## FACT complex subunit SSRP1 (5574782), Aedes aegypti [Q0IEB2]

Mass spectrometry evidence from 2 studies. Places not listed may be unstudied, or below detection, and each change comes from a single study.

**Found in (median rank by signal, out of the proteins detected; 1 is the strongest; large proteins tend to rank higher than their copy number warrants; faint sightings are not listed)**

* embryo (Aedes aegypti with Wolbachia pipientis) — rank 450 of 1000 (1 study)
* Aag-2 cells — rank 890 of 1400 (1 study)

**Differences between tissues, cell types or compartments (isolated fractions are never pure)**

* early embryo vs testis — Aedes aegypti — 5.3x higher (n=3)